# PRMT6 Protein arginine N-methyltransferase 6 in Homo sapiens

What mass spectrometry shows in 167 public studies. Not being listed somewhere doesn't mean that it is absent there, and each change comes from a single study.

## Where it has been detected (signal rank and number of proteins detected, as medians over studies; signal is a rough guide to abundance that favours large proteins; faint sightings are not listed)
pancreatic stellate cells; no. 850 of 4200 (1 study)
KURAMOCHI cells; no. 1900 of 5100 (1 study)
MCF-7 cells; no. 2100 of 5600 (24 studies, middle half 1800 to 2700)
OVSAHO cells; no. 2000 of 5000 (1 study)
SK-OV-3 cells; no. 2200 of 4900 (1 study)
iPSC-derived dopaminergic neurons; no. 3000 of 8800 (1 study)
stem cell-derived islets; no. 2500 of 4700 (1 study)
hESC-derived organoids; no. 3300 of 7200 (1 study)
THP-1 cells; no. 3100 of 6200 (5 studies, 340 to 4700)
HL-60 cells; no. 2900 of 5400 (3 studies, 1200 to 3400)
Kasumi-1 cells; no. 2600 of 4200 (1 study)
LNCaP AI cells; no. 3400 of 6700 (1 study)
LP-1 cells; no. 3700 of 8100 (1 study)
HCC1937 cells; no. 2700 of 4100 (1 study)
HT-1080 cells; no. 4100 of 8900 (1 study)
Ishikawa cells; no. 3600 of 6800 (1 study)
SK-N-BE(2)-C cells; no. 3000 of 4700 (1 study)
MCF7 and T47D cells; no. 3800 of 7400 (1 study)
LNCaP cells; no. 3600 of 6400 (4 studies, 2700 to 4400)
T47D cells; no. 3100 of 4800 (1 study)
prostate cancer cells; no. 4400 of 9600 (1 study)
GSC456 glioblastoma stem cells; no. 3800 of 7000 (1 study)
SaOS-2 cells; no. 3300 of 5400 (2 studies, 2100 to 4600)
brain organoids (Homo sapiens with Oropouche virus); no. 3300 of 5200 (1 study)
THP-1 macrophages; no. 3600 of 6300 (2 studies, 3000 to 4200)
MAST109 cells; no. 4200 of 8700 (1 study)
midbrain organoids; no. 3600 of 6300 (1 study)
BT-549 cells; no. 3200 of 4800 (1 study)
iPSC-derived retinal pigment epithelium; no. 4000 of 7600 (1 study)
Ramos cells; no. 3800 of 6800 (1 study)
Flp-In 293 cells; no. 4100 of 7700 (1 study)
Mast97 cells; no. 4300 of 8700 (1 study)
K562 cells; no. 4000 of 7300 (11 studies, middle half 3900 to 4200)
ES-2 cells; no. 3300 of 4800 (1 study)
SK-N-BE(2) cells; no. 3600 of 5700 (2 studies, 2400 to 4800)
Ewing sarcoma xenograft tumors (Homo sapiens with Mus musculus); no. 3600 of 5600 (1 study)
Merkel cell carcinoma xenograft tumor (Homo sapiens with Mus musculus); no. 4900 of 11000 (1 study)
melanoma cells; no. 4100 of 7400 (1 study)
SUM159PT cells; no. 3900 of 6400 (1 study)
SH-SY5Y cells; no. 4500 of 8700 (7 studies, 3600 to 6700)
mobilized peripheral blood CD34+ cells; no. 4400 of 8300 (1 study)
HMy2.C1R cells; no. 4300 of 7700 (1 study)
pancreatic islets; no. 4100 of 6900 (1 study)
THP-1 macrophages (Homo sapiens with Vaccinia virus); no. 4200 of 7200 (1 study)
MOLM-13 cells; no. 4000 of 6600 (2 studies, 1900 to 6100)
KCNR cells; no. 4600 of 8700 (1 study)
choroid plexus organoids; no. 3900 of 6300 (1 study)
pluripotent stem cells; no. 3800 of 5600 (1 study)
NALM-6 cells; no. 4500 of 8100 (1 study)
22Rv1 cells; no. 4100 of 6300 (4 studies, 2100 to 4200)
A375 cells; no. 4600 of 8000 (3 studies, 3800 to 4900)
PSN1 cells; no. 4900 of 8900 (1 study)
BE(2)-C cells; no. 4500 of 7400 (1 study)
medulloblastoma; no. 4700 of 8200 (1 study)
medulloblastoma tumor; no. 4800 of 8300 (1 study)
HEK293T cells; no. 4500 of 7500 (10 studies, middle half 3900 to 5200)
induced pluripotent stem cells; no. 4700 of 8100 (3 studies, 4600 to 5300)
A431 cells; no. 4700 of 8000 (2 studies, 3900 to 5500)
COR-L24 cells; no. 4900 of 8500 (1 study)
JHOC-5 cells; no. 4400 of 6900 (2 studies, 3200 to 5600)
induced neurons; no. 5000 of 8700 (2 studies)
iPSC-derived midbrain progenitor cells; no. 4400 of 6700 (1 study)
LPS141 cells; no. 4400 of 6600 (1 study)
iPSC-derived neural cells; no. 4900 of 8300 (1 study)
iPSC-derived neurons; no. 4700 of 7600 (2 studies, 3700 to 5700)
BT-474 cells; no. 4200 of 6100 (3 studies, 2400 to 5900)
MEG-01 cells; no. 4700 of 7400 (1 study)
iPSC-derived cardiomyocytes; no. 5000 of 8600 (2 studies, 3000 to 7100)
SK-MEL-2 cells; no. 4900 of 8000 (1 study)
neural stem cells; no. 5000 of 8400 (2 studies, 4600 to 5400)
embryoid bodies; no. 4700 of 7200 (1 study)
mammary xenograft tumor (Homo sapiens with Mus musculus); no. 4900 of 8100 (1 study)
HEK293 cells; no. 4900 of 7900 (10 studies, middle half 4100 to 5700)
Jurkat cells; no. 5000 of 8300 (2 studies, 3900 to 6100)
OECM-1 cells; no. 4500 of 6700 (1 study)
H460 cells; no. 4500 of 6500 (1 study)
leukemic stem/progenitor cells; no. 5000 of 7800 (1 study)
SK-MEL-147 cells; no. 5000 of 8000 (1 study)
cerebral organoids; no. 4700 of 6800 (3 studies, 2500 to 4900)
HEK293 Flp-In cells; no. 5200 of 8400 (1 study)
U2OS cells; no. 5000 of 7600 (5 studies, 3200 to 6200)
MDA-MB-468 cells; no. 6000 of 11000 (1 study)
DAOY cells; no. 4900 of 7000 (1 study)
HAP1 cells; no. 5300 of 8000 (4 studies, 4200 to 6200)
T-ALL cells; no. 5100 of 7500 (1 study)
HepG2 cells; no. 5300 of 7800 (5 studies, 3300 to 5700)
BLM cells; no. 5300 of 7700 (1 study)
MV4-11 cells; no. 5600 of 8400 (2 studies, 4700 to 6400)
NCI-H2030 cells; no. 5400 of 7900 (1 study)
KYSE-270 cells; no. 5500 of 8300 (1 study)
BT-20 cells; no. 5500 of 8100 (1 study)
OPM-2 cells; no. 5500 of 8100 (1 study)
SW1463 cells; no. 5900 of 8600 (1 study)
IMR-90 cells; no. 6000 of 8800 (1 study)
embryonic stem cells; no. 6000 of 9000 (3 studies, 4400 to 6300)
SK-MEL-28 cells; no. 7100 of 11000 (1 study)
LS180 cells; no. 7500 of 11000 (1 study)

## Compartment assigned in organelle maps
nucleus; NCI-H1568 cells, NCI-H1975 cells, NCI-H2009 cells, NCI-H727 cells, SGBS preadipocytes
nucleosol; HCC827 cells, MCF7 cells, NCI-H322 cells

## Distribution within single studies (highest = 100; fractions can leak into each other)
MCF7 cells 100, LCC2 cells 60, HCC70 cells 30, HCC1937 cells 29, down to HCC1569 cells 19
MCF7 cells 100, HCC38 cells 34, HCC1143 cells 34, BT-20 cells 33, down to MDA-MB-157 cells 24
MCF7 cells 100, K562 cells 31, A431 cells 28, LPS141 cells 20, down to Jurkat cells 9
KURAMOCHI cells 100, SK-OV-3 cells 73, OVSAHO cells 70, JHOC-5 cells 55, down to IGROV1 cells 12
fractions of neural stem cells: cytosol 100, whole 89, nucleus 46
MOLM-16 cells 100, K562 cells 59, NOMO-1 cells 42

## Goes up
human HEK293 wild-type cells | hypoxia (1% O2, 1 week) vs normoxia (21% O2) | 1.9x (n=3)
human HEK293T cells | DMAC1 knockout vs wild type | 1.6x (n=3)
H9 human embryonic stem cells differentiating into induced neurons by NGN2 induction | day 1 vs day 0 of neuronal differentiation | 1.4x (n=2)
H9 human embryonic stem cells differentiating into induced neurons by NGN2 induction | day 2 vs day 0 of neuronal differentiation | 1.7x (n=2)
H9 human embryonic stem cells differentiating into induced neurons by NGN2 induction | day 4 vs day 0 of neuronal differentiation | 2.1x (n=2)
H9 human embryonic stem cells differentiating into induced neurons by NGN2 induction | day 6 vs day 0 of neuronal differentiation | 2.2x (n=2); this study has 3 more such comparisons
human iPSC-derived cells carrying doxycycline-inducible NGN2, cultured feeder-free | day 7 of neuronal induction vs undifferentiated iPSCs | 1.6x (n=3)
human iPSC-derived cells carrying doxycycline-inducible NGN2, cultured feeder-free | day 14 of neuronal induction vs undifferentiated iPSCs | 1.6x (n=3)
human induced pluripotent stem cells differentiated into keratinocytes in culture | day 17 of differentiation vs day 0 | 1.5x (n=5)
human LNCaP prostate cancer cells vs human RWPE-1 benign prostate epithelial cells | LNCaP prostate cancer cells vs benign RWPE-1 cells, both in MEM | 3.2x (n=3)
early-stage non-small cell lung cancer tumours | large cell neuroendocrine carcinoma vs adenocarcinoma | 1.9x (n=10)
human PaTu-8902 pancreatic cancer cells | 5 uM brequinar (7 days) vs DMSO | 1.4x (n=3)
human pluripotent stem cells differentiating into cerebral organoids | 4 days vs 0 min of differentiation | 1.3x (n=4)

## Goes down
human A375 melanoma cells | CR-1-31-B (10 nM, 36 h) vs DMSO | 1.5x (n=4)
differentiated epithelial cells of human colon organoids grown in vitro vs stem cells of human colon organoids grown in vitro | differentiated cells vs stem cells | 1.9x (n=3)
human HepG2 cells | PRMT6 knockout vs none, both in JMJD5 knockout cells | quantified only in JMJD5 KO (n=3)
human iPSC-derived cardiomyocytes | day 60 vs day 5 of maturation, wild type | quantified only in WT day 5 (n=3)
human induced pluripotent stem cells differentiated into keratinocytes in culture | passage 0 vs day 17 of differentiation | 1.6x (n=5)
kidney organoids differentiated from human induced pluripotent stem cells | day 34 vs day 22 of differentiation | 1.7x (n=3)
formalin-fixed paraffin-embedded liver tissue from patients with hepatocellular carcinoma | lymphocyte-rich hepatocellular carcinoma vs adjacent normal tissue | 1.8x (n=13)
human MDA-MB-231 breast cancer cells | palbociclib (7 days) vs DMSO, in serum-containing medium | 1.4x (n=2)
human MDA-MB-231 triple-negative breast cancer cells | radioresistant vs parental (radiosensitive) | 1.7x (n=3)
human induced pluripotent stem cell-derived retinal pigment epithelium monolayers | 48 h after enzymatic dissociation vs undissociated monolayer | 1.4x (n=3)
human SH-SY5Y neuroblastoma cells | retinoic acid in 10% FBS for 6 days vs undifferentiated | 1.6x (n=3)
human SH-SY5Y neuroblastoma cells | retinoic acid then retinoic acid plus TPA in 10% FBS for 6 days vs undifferentiated | 1.7x (n=3)
human VCaP prostate cancer cells after 2 days in hormone-deprived medium | 1 nM R1881 for 28 h vs DMSO | 1.6x (n=3)

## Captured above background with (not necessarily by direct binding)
anti-HSP27 immunoprecipitations from human LNCaP prostate cancer cells | HSP27 immunoprecipitation vs beads-only control | quantified only in HSP27 IP (n=3)
RIME pull-downs from human MCF7 cells | anti-ER pull-down vs rabbit IgG, both Nutlin-treated | quantified only in ER Nutlin (n=4)

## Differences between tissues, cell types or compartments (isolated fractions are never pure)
Homo sapiens HEK293F cells | nuclear fraction vs cytoplasmic fraction | 2.4x higher (n=4)
human neural stem cells | nucleus vs whole cell input | 1.7x lower (n=4)
human neural stem cells | nucleus vs cytosol | 2x lower (n=4)

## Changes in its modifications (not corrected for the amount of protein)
T21 phosphorylation (Q96LA8): human RPE1 epithelial cells | DYRK1B-SFB overexpression (doxycycline, 36 h) vs DYRK1B control line | 1.4x lower (n=2)